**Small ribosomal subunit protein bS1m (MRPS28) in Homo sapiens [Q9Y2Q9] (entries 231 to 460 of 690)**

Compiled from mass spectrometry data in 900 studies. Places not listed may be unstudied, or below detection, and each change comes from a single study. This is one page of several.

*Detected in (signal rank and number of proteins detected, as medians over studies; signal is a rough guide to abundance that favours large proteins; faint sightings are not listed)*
  pancreatic neuroendocrine neoplasm; no. 2400 of 7000 (1 study)
  glioblastoma cells; no. 2400 of 6800 (4 studies, 2100 to 3900)
  A549-ACE2 cells (Homo sapiens with Severe acute respiratory syndrome-related coronavirus); no. 2200 of 5700 (1 study)
  iPSC-derived dopaminergic neurons; no. 2700 of 8800 (1 study)
  brain; no. 2200 of 5500 (2 studies, 1500 to 2900)
  HepaRG cells; no. 1300 of 2000 (3 studies, 1100 to 1300)
  left ventricle; no. 2100 of 5000 (5 studies, 1800 to 2300)
  A549-ACE2 cells; no. 2200 of 5700 (3 studies, 1900 to 2400)
  jejunal enterocytes; no. 2300 of 6200 (1 study)
  Capan-2 cells; no. 2100 of 4900 (1 study)
  leukemic stem/progenitor cells; no. 2600 of 7800 (1 study)
  dermal microvascular endothelial cells; no. 2400 of 6700 (2 studies, 1500 to 3300)
  H1975 cells; no. 1600 of 3000 (1 study)
  HEL cells; no. 2200 of 5500 (1 study)
  fibroblasts (Homo sapiens with human cytomegalovirus); no. 2400 of 6600 (1 study)
  neural progenitor cells; no. 2500 of 7300 (3 studies, 2500 to 2600)
  cultured cancer cells; no. 2700 of 8300 (1 study)
  kidney endothelial cells; no. 2800 of 8500 (1 study)
  Caco-2 cells (Homo sapiens with Severe acute respiratory syndrome coronavirus 2); no. 2200 of 5200 (3 studies, 1800 to 3400)
  myospheres; no. 1500 of 2500 (1 study)
  THP-1 cells; no. 2300 of 6100 (10 studies, middle half 1200 to 2800)
  A375R cells; no. 2300 of 5600 (1 study)
  bronchial epithelial cells; no. 2200 of 5500 (1 study)
  substantia nigra; no. 2100 of 5000 (2 studies, 1800 to 2400)
  LPS141 cells; no. 2500 of 6600 (1 study)
  amniotic fluid cells; no. 1600 of 2700 (1 study)
  HLE-B3 cells; no. 2100 of 4600 (1 study)
  DLD-1 cells; no. 2300 of 5600 (6 studies, 1700 to 2600)
  embryonic stem cells; no. 2600 of 7200 (5 studies, 1100 to 4200)
  OMM2.5 cells; no. 1800 of 3400 (1 study)
  H9 embryonic stem cells; no. 2100 of 4600 (1 study)
  colorectal cancer organoids; no. 2400 of 6200 (3 studies, 710 to 3200)
  intestinal organoid monolayers (Homo sapiens with microbial community); no. 2400 of 6300 (1 study)
  NB1 cells; no. 2800 of 8300 (2 studies, 2500 to 3100)
  germinal vesicle oocytes; no. 2400 of 6000 (1 study)
  bronchial epithelial cells (Homo sapiens with Severe acute respiratory syndrome-related coronavirus); no. 2300 of 5400 (1 study)
  U-87 MG cells; no. 2700 of 7900 (2 studies, 2200 to 3200)
  HPAF-II cells; no. 2200 of 4900 (1 study)
  liver sinusoidal endothelial cells; no. 2500 of 6800 (1 study)
  KMS-34 cells; no. 2100 of 4700 (1 study)
  iPSC-derived midbrain progenitor cells; no. 2500 of 6700 (1 study)
  lung endothelial cells; no. 2800 of 8500 (1 study)
  cardiac endothelial cells; no. 2800 of 8400 (1 study)
  bronchial epithelial cells (Homo sapiens with Severe acute respiratory syndrome coronavirus 2); no. 2300 of 5400 (1 study)
  HK-2 cells (Homo sapiens with Severe acute respiratory syndrome coronavirus 2); no. 2000 of 4300 (1 study)
  MDA-MB-415 cells; no. 2000 of 4000 (1 study)
  adrenal gland; no. 2500 of 6300 (3 studies, 1300 to 2500)
  OVSAHO cells; no. 2200 of 5000 (1 study)
  A375 cells; no. 2400 of 6000 (11 studies, middle half 1900 to 3000)
  CuFi-5 cells; no. 1900 of 3700 (1 study)
  hepatocyte spheroids; no. 1700 of 3100 (1 study)
  Caki-1 cells; no. 1500 of 2200 (1 study)
  BeWo b30 cells; no. 2000 of 4000 (1 study)
  tumor pericytes; no. 2400 of 5600 (1 study)
  HUVEC; no. 2500 of 6500 (5 studies, 1600 to 3200)
  SUM159PT cells; no. 2400 of 5600 (5 studies, 2000 to 3800)
  liver spheroids; no. 2400 of 5900 (1 study)
  SD-1 cells; no. 2400 of 5700 (1 study)
  SNU-423 cells; no. 2600 of 6600 (1 study)
  Huh-7 Lunet cells; no. 1600 of 2700 (1 study)
  MDA-MB-231 cells; no. 2300 of 5300 (26 studies, middle half 1800 to 3100)
  WM239A cells; no. 2700 of 7200 (1 study)
  telencephalic organoids; no. 2400 of 5900 (1 study)
  epidermal keratinocytes; no. 1900 of 3400 (2 studies, 1500 to 2200)
  U1 cells (Homo sapiens with Human immunodeficiency virus 1); no. 2600 of 6400 (1 study)
  Hs 578T cells; no. 2400 of 5800 (1 study)
  microglia; no. 2700 of 7200 (1 study)
  skin tumor; no. 2600 of 6500 (1 study)
  C3A cells; no. 1900 of 3400 (1 study)
  subcutaneous adipose tissue; no. 2200 of 4800 (2 studies, 1500 to 3000)
  MIA PaCa-2 cells; no. 2500 of 6100 (8 studies, middle half 2200 to 3100)
  bronchoalveolar lavage fluid; no. 2200 of 4600 (1 study)
  CD4+ T cells; no. 2900 of 7700 (2 studies, 1300 to 4400)
  hepatic progenitor cells; no. 1900 of 3400 (1 study)
  BT40 cells; no. 2200 of 4600 (1 study)
  umbilical vein endothelial cells; no. 2500 of 5900 (3 studies, 2200 to 2700)
  proximal tubular epithelial cells; no. 2600 of 6400 (1 study)
  aortic endothelial cells; no. 2600 of 6100 (2 studies, 2500 to 2600)
  HCC1937 cells; no. 2100 of 4100 (1 study)
  A673 cells; no. 2500 of 5900 (2 studies, 2400 to 2700)
  CD4+ CAR-T cells; no. 2400 of 5100 (1 study)
  CD34+ hematopoietic stem/progenitor cells; no. 2800 of 7000 (1 study)
  D283 Med cells; no. 3300 of 9600 (1 study)
  double-positive cells; no. 2500 of 5800 (1 study)
  patient-derived tumoroids; no. 2700 of 6600 (1 study)
  SNU-C5 cells (Homo sapiens with Escherichia coli); no. 3200 of 9100 (1 study)
  chronic lymphocytic leukemia cells; no. 2100 of 4000 (2 studies, 1900 to 2300)
  brainstem organoids; no. 1800 of 3000 (1 study)
  liver endothelial cells; no. 3100 of 8400 (1 study)
  OVCAR-8 cells; no. 2700 of 6300 (2 studies, 2400 to 3000)
  SK-N-BE(2) cells; no. 2700 of 6600 (2 studies, 1800 to 3700)
  kidney tubulointerstitium; no. 2800 of 6800 (1 study)
  SNU-C5 cells; no. 3000 of 8000 (1 study)
  LS1034 cells; no. 3000 of 7900 (1 study)
  GP2d cells; no. 2700 of 6200 (1 study)
  AC16 cells (Homo sapiens with Severe acute respiratory syndrome coronavirus 2); no. 2200 of 4400 (1 study)
  brown adipocytes; no. 1900 of 3100 (1 study)
  podocytes; no. 1700 of 2400 (1 study)
  HFFF2 cells (Homo sapiens with Human betaherpesvirus 5); no. 2800 of 6800 (1 study)
  bone marrow plasma cells; no. 2400 of 4900 (2 studies, 2100 to 2700)
  monocyte-derived macrophages; no. 2600 of 5800 (5 studies, 1500 to 3400)
  SK-OV-3 cells; no. 2300 of 4400 (4 studies, 600 to 2900)
  neurons; no. 2600 of 5800 (1 study)
  exocrine pancreas; no. 2600 of 5800 (2 studies, 2100 to 3100)
  naive pluripotent stem cells; no. 2300 of 4300 (1 study)
  NALM-6 cells; no. 3100 of 8100 (1 study)
  NIH:OVCAR-3 cells; no. 2400 of 4900 (1 study)
  A431/CCKBR cells; no. 2000 of 3500 (1 study)
  HUVEC-CS cells; no. 2700 of 5900 (1 study)
  C-28/I2 cells; no. 2200 of 3800 (1 study)
  fibroblasts; no. 2600 of 5700 (4 studies, 1200 to 3900)
  luminal progenitor cells; no. 2700 of 5800 (1 study)
  anterior lens capsule; no. 2600 of 5500 (1 study)
  adipose-derived stem cells; no. 1900 of 3100 (1 study)
  LNCaP AI cells; no. 2900 of 6700 (1 study)
  PLB-985 cells; no. 2700 of 5900 (1 study)
  OCI-AML2 cells; no. 2600 of 5200 (2 studies, 1700 to 3400)
  A-498 cells; no. 3000 of 7400 (1 study)
  kidney; no. 2200 of 3900 (5 studies, 1400 to 2800)
  Huh7 xenograft tumor (Homo sapiens with Mus musculus); no. 2300 of 4400 (1 study)
  SK-MEL-239 cells; no. 2400 of 4700 (1 study)
  WaGa cells (Homo sapiens with Merkel cell polyomavirus); no. 2300 of 4200 (1 study)
  H4 neuroglioma cells; no. 2100 of 3500 (1 study)
  MOLT-4 cells; no. 2600 of 5600 (2 studies, 2400 to 2900)
  SK-N-SH cells; no. 2000 of 3300 (1 study)
  LM2 cells; no. 3000 of 7100 (1 study)
  colorectal tumor; no. 2800 of 6100 (3 studies, 2000 to 2800)
  Burkitt lymphoma tumor; no. 2500 of 4900 (1 study)
  hTERT RPE-1 cells; no. 3100 of 7800 (2 studies, 2400 to 3800)
  NCI-H2030 cells; no. 2700 of 5600 (2 studies, 2000 to 3300)
  K029A cells; no. 2800 of 6300 (1 study)
  Hep3B2.1-7 cells; no. 2900 of 6600 (1 study)
  hepatocytes; no. 2600 of 5100 (3 studies, 2500 to 3100)
  UM-UC-3 cells; no. 2600 of 5200 (1 study)
  iPSC-derived cardioids; no. 2400 of 4600 (1 study)
  blood outgrowth endothelial cells; no. 3300 of 8300 (1 study)
  A549 cells (Homo sapiens with Influenza B virus); no. 2600 of 5300 (1 study)
  RPTEC/TERT1 cells; no. 2300 of 4000 (1 study)
  ECRF24 cells; no. 2100 of 3300 (1 study)
  brain microvascular endothelial cells; no. 2500 of 4900 (5 studies, 2100 to 3400)
  cholangiocytes; no. 3100 of 7500 (1 study)
  SIG-M5 cells; no. 2800 of 5800 (1 study)
  A1847 cells; no. 2400 of 4400 (1 study)
  LGG275 astrocytoma cells; no. 2700 of 5300 (1 study)
  cancer-associated fibroblasts; no. 3000 of 6700 (2 studies, 2600 to 3400)
  SKM-1 cells; no. 2800 of 6000 (1 study)
  1BR3-hTERT cells; no. 3200 of 7400 (1 study)
  diffuse intrinsic pontine glioma cells; no. 2100 of 3300 (1 study)
  lung; no. 3500 of 8800 (3 studies, 3100 to 7400)
  H4 cells; no. 2600 of 5100 (1 study)
  Huh7 cells (Homo sapiens with MERS coronavirus); no. 3100 of 6900 (1 study)
  cerebral cortex; no. 2900 of 6100 (2 studies, 2800 to 3000)
  MelJuSo cells; no. 3000 of 6700 (1 study)
  low-grade serous ovarian carcinoma cell lines; no. 2800 of 5500 (1 study)
  GSC456 glioblastoma stem cells; no. 3100 of 7000 (1 study)
  HFFF-TERT fibroblasts (Homo sapiens with Human betaherpesvirus 5); no. 3300 of 7800 (1 study)
  Huh7 cells (Homo sapiens with SARS coronavirus); no. 3000 of 6500 (1 study)
  esophagus; no. 2900 of 5900 (2 studies, 2200 to 3600)
  acute myeloid leukemia cells; no. 2500 of 4300 (1 study)
  HEL92.1.7 cells; no. 2900 of 5800 (1 study)
  HFF-1 cells; no. 3100 of 6500 (2 studies, 2500 to 3600)
  dermal fibroblasts; no. 2900 of 5800 (7 studies, 1900 to 3300)
  Expi293F cells; no. 2200 of 3400 (1 study)
  hepatic stellate cells; no. 3100 of 6400 (1 study)
  skeletal muscle fibers; no. 2200 of 3200 (1 study)
  midbrain organoids; no. 3000 of 6300 (1 study)
  medulloblastoma; no. 3400 of 7700 (2 studies, 1800 to 4900)
  liver; no. 2800 of 5300 (9 studies, middle half 2500 to 3600)
  HPNE cells; no. 2700 of 4900 (1 study)
  SK-N-SH cells (Homo sapiens with West Nile virus); no. 2200 of 3200 (1 study)
  cerebral organoids; no. 3200 of 6800 (5 studies, 2300 to 4900)
  TEX cells; no. 3200 of 6800 (1 study)
  cerebellum; no. 2400 of 3700 (1 study)
  liver metastasis; no. 3300 of 7000 (1 study)
  meibomian gland carcinoma cells; no. 2400 of 3800 (1 study)
  HFFF2 cells; no. 3200 of 6700 (1 study)
  A549 cells (Homo sapiens with Severe acute respiratory syndrome coronavirus 2); no. 3100 of 6000 (2 studies, 2600 to 3500)
  aortic smooth muscle cells; no. 2900 of 5300 (1 study)
  THP-1 cells (Homo sapiens with Semliki Forest virus); no. 2800 of 4900 (1 study)
  THP-1 macrophages (Homo sapiens with Vaccinia virus); no. 3400 of 7200 (1 study)
  HepAD38 cells; no. 2600 of 4400 (1 study)
  OECM-1 cells; no. 3200 of 6700 (1 study)
  ML-2 cells; no. 3000 of 5800 (1 study)
  OCI-AML5 cells; no. 3100 of 5900 (1 study)
  choroid plexus organoids; no. 3200 of 6300 (1 study)
  peripheral blood leukemia cells; no. 3000 of 5600 (3 studies, 2600 to 3100)
  vertebra bone marrow; no. 2900 of 5400 (1 study)
  AsPC-1 cells; no. 2500 of 4000 (1 study)
  KG-1a cells; no. 3100 of 6000 (1 study)
  neuroblastoma cells; no. 2500 of 3800 (1 study)
  EOL-1 cells; no. 3100 of 5900 (1 study)
  perirhinal cortex; no. 2800 of 4900 (1 study)
  VCaP cells; no. 3200 of 6300 (2 studies, 1600 to 4800)
  mesenchymal stem cells; no. 3400 of 6900 (2 studies, 3200 to 3500)
  PeTa cells; no. 2400 of 3700 (1 study)
  cervical squamous cell carcinoma cells; no. 3200 of 6300 (1 study)
  stem cell-derived cerebral organoids; no. 3000 of 5600 (1 study)
  ovarian tumor; no. 3700 of 8100 (2 studies, 3600 to 3700)
  cortical organoids; no. 2800 of 4900 (1 study)
  ME-1 cells; no. 3100 of 5800 (1 study)
  fibroblasts (Homo sapiens with Human betaherpesvirus 5); no. 3400 of 6900 (1 study)
  TT cells; no. 3700 of 8100 (1 study)
  melanoma; no. 3500 of 7300 (3 studies, 2400 to 4200)
  temporal cortex; no. 3000 of 5300 (1 study)
  DKFZ-BT40 cells; no. 3100 of 5600 (1 study)
  KG-1 cells; no. 3200 of 6000 (1 study)
  SK-N-BE(2)-C cells; no. 2800 of 4700 (1 study)
  iPSC-derived astrocytes (Homo sapiens with JC polyomavirus); no. 3600 of 7600 (1 study)
  dermal lymphatic endothelial cells; no. 2800 of 4600 (1 study)
  U937 cells; no. 3500 of 6800 (2 studies, 2900 to 4000)
  SK-HEP-1 cells; no. 2500 of 3600 (1 study)
  pelvis; no. 3100 of 5400 (1 study)
  HFF-1 cells (Homo sapiens with Human betaherpesvirus 5); no. 3000 of 5100 (1 study)
  SET-2 cells; no. 3300 of 5900 (1 study)
  skull; no. 3000 of 5100 (1 study)
  skull bone marrow; no. 2800 of 4300 (1 study)
  glioma stem cells; no. 3900 of 8500 (2 studies, 3900 to 4000)
  entorhinal cortex; no. 3000 of 4800 (1 study)
  A549 cells (Homo sapiens with Simian adenovirus Y25 with Severe acute respiratory syndrome coronavirus 2); no. 3400 of 6400 (1 study)
  patient-derived glioblastoma cells; no. 2700 of 4100 (1 study)
  CA1 region of hippocampus; no. 3100 of 5300 (1 study)
  hippocampus; no. 3100 of 5300 (1 study)
  prefrontal cortex; no. 4000 of 8500 (1 study)
  LM3 cells; no. 3100 of 5300 (1 study)
  kidney tubular epithelial cells; no. 4200 of 9200 (1 study)
  giant cell tumor of bone cells; no. 3600 of 7000 (1 study)
  lung tumor; no. 3600 of 6800 (2 studies, 3300 to 3900)
  bone marrow mesenchymal stem cells; no. 3200 of 5500 (2 studies, 2500 to 4000)
  ARPE-19 cells; no. 3500 of 6600 (2 studies, 2800 to 4300)
  OE33 cells; no. 3200 of 5500 (1 study)